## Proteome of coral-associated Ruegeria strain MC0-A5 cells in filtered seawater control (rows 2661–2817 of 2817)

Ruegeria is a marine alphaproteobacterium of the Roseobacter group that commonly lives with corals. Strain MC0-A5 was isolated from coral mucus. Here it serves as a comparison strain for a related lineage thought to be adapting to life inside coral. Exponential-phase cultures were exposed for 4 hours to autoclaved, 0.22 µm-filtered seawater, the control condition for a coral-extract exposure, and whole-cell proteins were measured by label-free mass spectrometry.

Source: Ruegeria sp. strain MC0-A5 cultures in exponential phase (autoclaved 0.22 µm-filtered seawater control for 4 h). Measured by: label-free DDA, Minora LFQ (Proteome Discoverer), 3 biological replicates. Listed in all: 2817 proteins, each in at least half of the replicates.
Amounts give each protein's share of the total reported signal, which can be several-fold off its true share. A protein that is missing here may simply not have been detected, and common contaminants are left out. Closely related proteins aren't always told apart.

Id	Protein name	Share (ppm)	Seen in
A5_01791	Precorrin-6Y C(5,15)-methyltransferase [decarboxylating]	4.6	2/3
B4_00683	Leucine-responsive regulatory protein	4.6	2/3
A5_03977	Glycine betaine/proline betaine transport system ATP-binding protein ProV	4.6	2/3
A5_03178	hypothetical protein	4.6	2/3
BG7_04304	hypothetical protein	4.6	2/3
A5_00629	sn-glycerol-3-phosphate import ATP-binding protein UgpC	4.6	3/3
BG7_00775	Oligopeptide transport system permease protein OppC	4.6	2/3
B4_04731	putative enoyl-CoA hydratase echA8	4.6	3/3
B4_02116	hypothetical protein	4.6	2/3
BG7_04325	hypothetical protein	4.5	2/3
A5_03665	hypothetical protein	4.5	2/3
B4_04788	2-oxo-tetronate isomerase	4.5	2/3
BG7_03475	hypothetical protein	4.5	2/3
BG7_02844	ATP synthase gamma chain	4.5	2/3
B4_04812	Cytochrome c-551	4.5	2/3
BG7_01692	Octaprenyl diphosphate synthase	4.5	2/3
BG7_02477	Manganese-binding lipoprotein MntA	4.4	2/3
B4_03868	Diaminopimelate decarboxylase	4.4	2/3
A5_04034	Carnitinyl-CoA dehydratase	4.4	2/3
B4_01679	RNA polymerase-binding transcription factor CarD	4.4	2/3
B4_01661	hypothetical protein	4.4	3/3
A5_03058	putative protein YxeI	4.4	2/3
B4_01519	Endo-1,3-1,4-beta-glycanase ExoK	4.4	2/3
BG7_02717	Protein translocase subunit SecY	4.3	2/3
B4_03509	hypothetical protein	4.3	2/3
B4_04655	Small heat shock protein IbpA	4.3	2/3
B4_04765	hypothetical protein	4.3	3/3
BG7_00349	Single-stranded DNA-binding protein	4.3	3/3
B4_03954	hypothetical protein	4.3	2/3
B4_01721	Ectoine-binding periplasmic protein TeaA	4.3	2/3
B4_01061	Proline--tRNA ligase	4.3	2/3
BG7_03020	Fructose import binding protein FrcB	4.3	2/3
A5_02627	hypothetical protein	4.3	2/3
B4_03469	Fructose-bisphosphate aldolase	4.2	2/3
B4_02310	Chaperone SurA	4.2	2/3
B4_04138	hypothetical protein	4.2	2/3
BG7_00251	hypothetical protein	4.2	3/3
B4_02017	30S ribosomal protein S2	4.2	2/3
BG7_00032	hypothetical protein	4.2	3/3
B4_03569	hypothetical protein	4.2	3/3
B4_01468	D-alanyl-D-alanine carboxypeptidase DacC	4.2	3/3
BG7_01440	50S ribosomal protein L35	4.2	2/3
BG7_03509	Chaperone SurA	4.1	2/3
A5_00648	hypothetical protein	4.1	2/3
A5_02039	hypothetical protein	4.1	3/3
A5_01761	hypothetical protein	4.1	3/3
B4_03711	hypothetical protein	4.1	2/3
B4_00296	hypothetical protein	4.1	2/3
BG7_03422	N-acetylmuramoyl-L-alanine amidase AmiC	4.1	2/3
B4_03559	2,4-dienoyl-CoA reductase	4.1	2/3
BG7_03816	hypothetical protein	4	2/3
B4_01962	3-hydroxyacyl-[acyl-carrier-protein] dehydratase FabZ	4	2/3
BG7_00130	Protein YrdA	4	2/3
B4_03508	Ribosome-binding factor A	4	2/3
BG7_00578	Glutamate dehydrogenase	4	2/3
A5_03401	Isoleucine--tRNA ligase	3.9	2/3
BG7_03414	Succinyl-diaminopimelate desuccinylase	3.9	2/3
A5_02526	Trk system potassium uptake protein TrkA	3.9	3/3
A5_00517	Glutamate synthase	3.9	3/3
A5_00962	Glutamine transport ATP-binding protein GlnQ	3.8	3/3
A5_02909	hypothetical protein	3.8	2/3
B4_02313	Ribosomal RNA small subunit methyltransferase A	3.8	2/3
B4_01358	Kynureninase	3.8	2/3
B4_04502	Biosynthetic peptidoglycan transglycosylase	3.8	2/3
B4_04431	dTTP/UTP pyrophosphatase	3.7	2/3
B4_03741	Porphobilinogen deaminase	3.7	2/3
B4_04290	GDP-mannose 4,6-dehydratase	3.7	2/3
BG7_00967	Glutamate--isopropylamine ligase	3.7	2/3
B4_01991	Manganese transport system ATP-binding protein MntB	3.7	2/3
A5_03296	putative GTPase	3.6	2/3
B4_04563	4-hydroxyproline 2-epimerase	3.6	2/3
BG7_02024	Tryptophan 2,3-dioxygenase	3.6	2/3
B4_03146	RTX-I toxin-activating lysine-acyltransferase ApxIC	3.6	2/3
BG7_02473	putative zinc protease	3.6	2/3
BG7_03762	Outer membrane transporter protein TsaT	3.5	3/3
A5_02219	Phosphopantetheine adenylyltransferase	3.5	3/3
B4_00824	2,3-bisphosphoglycerate-independent phosphoglycerate mutase	3.5	2/3
B4_02132	hypothetical protein	3.5	2/3
B4_02403	hypothetical protein	3.5	3/3
A5_02358	putative protein	3.5	3/3
B4_02623	hypothetical protein	3.5	2/3
B4_01913	Methionine synthase	3.4	2/3
A5_01868	UDP-4-amino-4-deoxy-L-arabinose--oxoglutarate aminotransferase	3.4	2/3
B4_03710	Disulfide-bond oxidoreductase YfcG	3.4	2/3
B4_02309	LPS-assembly protein LptD	3.4	2/3
BG7_03275	Flavin-dependent thymidylate synthase	3.4	3/3
B4_02642	Thymidine phosphorylase	3.3	2/3
B4_02594	Acetolactate synthase	3.3	2/3
A5_04089	hypothetical protein	3.3	2/3
B4_03991	hypothetical protein	3.3	2/3
B4_02852	hypothetical protein	3.3	3/3
A5_03593	Ribosomal RNA large subunit methyltransferase J	3.2	2/3
A5_01605	Quinone oxidoreductase 1	3.2	3/3
B4_01367	Glutathione transport system permease protein GsiC	3.2	2/3
B4_01831	hypothetical protein	3.2	2/3
BG7_01376	Peptide deformylase	3.2	2/3
BG7_03371	Trigger factor	3.2	3/3
B4_00709	Aspartate--tRNA(Asp/Asn) ligase	3.1	2/3
B4_00661	hypothetical protein	3.1	2/3
B4_01903	hypothetical protein	3.1	2/3
BG7_01604	Dipeptidyl carboxypeptidase	3.1	2/3
B4_02723	hypothetical protein	3.1	2/3
B4_00125	Nucleoid-associated protein YbaB	3.1	2/3
B4_00906	Sulfoquinovose 1-dehydrogenase	3.1	2/3
A5_03609	Competence protein ComM	3	3/3
BG7_02263	putative parvulin-type peptidyl-prolyl cis-trans isomerase	3	2/3
B4_01355	Isoquinoline 1-oxidoreductase subunit beta	3	2/3
B4_04527	Alcohol dehydrogenase [acceptor]	3	2/3
A5_02841	Sarcosine oxidase subunit alpha	2.9	2/3
BG7_01323	N-substituted formamide deformylase	2.9	2/3
B4_04463	Photosynthetic apparatus regulatory protein RegA	2.9	2/3
BG7_02843	ATP synthase subunit alpha	2.9	2/3
B4_00810	Na(+)-translocating NADH-quinone reductase subunit A	2.8	2/3
A5_00886	Cytochrome c oxidase subunit 1 , bacteroid	2.8	2/3
B4_01768	Shikimate kinase	2.8	2/3
B4_05382	Ribonucleoside-diphosphate reductase subunit beta nrdF2	2.8	2/3
B4_01035	Oxygen-dependent choline dehydrogenase	2.7	2/3
B4_03468	5-deoxy-glucuronate isomerase	2.7	2/3
A5_03618	Leucine dehydrogenase	2.7	2/3
BG7_00449	hypothetical protein	2.7	2/3
B4_04714	Ribosome maturation factor RimP	2.6	3/3
B4_03847	hypothetical protein	2.6	2/3
BG7_00821	UDP-N-acetylglucosamine--N-acetylmuramyl-(pentapeptide) pyrophosphoryl-undecaprenol N-acetylglucosamine transferase	2.6	2/3
BG7_01305	hypothetical protein	2.6	2/3
BG7_00876	Lipoprotein-releasing system transmembrane protein LolE	2.6	2/3
BG7_01340	Adaptive-response sensory-kinase SasA	2.6	2/3
B4_02934	Aminomethyltransferase	2.5	2/3
B4_03889	hypothetical protein	2.5	2/3
A5_00400	Oligopeptide transport ATP-binding protein OppF	2.4	2/3
B4_00085	4-methylaminobutanoate oxidase (formaldehyde-forming)	2.4	2/3
B4_03737	putative ABC transporter ATP-binding protein YadG	2.4	2/3
B4_01938	hypothetical protein	2.4	2/3
B4_01755	hypothetical protein	2.4	2/3
BG7_03530	3-oxoacyl-[acyl-carrier-protein] reductase FabG	2.3	2/3
B4_01026	hypothetical protein	2.3	2/3
A5_02770	Lipid A biosynthesis lauroyltransferase	2.3	2/3
BG7_01643	Trans-acting regulatory protein HvrA	2.3	2/3
B4_01267	Outer membrane efflux protein BepC	2.2	2/3
B4_00041	hypothetical protein	2.2	2/3
B4_04649	Ribosomal RNA large subunit methyltransferase H	2.1	2/3
BG7_02830	Histidinol-phosphate aminotransferase	2.1	2/3
BG7_00361	Transcriptional regulatory protein CusR	2	2/3
B4_01407	Bifunctional protein GlmU	2	2/3
B4_04562	D-amino acid dehydrogenase 1	2	2/3
A5_01416	4-methylaminobutanoate oxidase (formaldehyde-forming)	1.9	2/3
B4_00658	Bifunctional riboflavin kinase/FMN adenylyltransferase	1.9	2/3
B4_00126	hypothetical protein	1.8	2/3
B4_04015	NAD/NADP-dependent betaine aldehyde dehydrogenase	1.8	2/3
B4_02693	Beta-lactamase hydrolase-like protein	1.8	2/3
BG7_02255	Putative thiamine biosynthesis protein	1.7	2/3
B4_04609	Dihydroanticapsin 7-dehydrogenase	1.7	2/3
B4_02078	GTP-binding protein TypA/BipA	1.5	2/3
B4_04814	SsrA-binding protein	1.3	2/3
BG7_02702	50S ribosomal protein L5	0.97	3/3
B4_03076	tRNA (guanine-N(1)-)-methyltransferase	0.7	2/3
B4_03897	Malate dehydrogenase	0.12	2/3
BG7_01084	hypothetical protein	0.11	2/3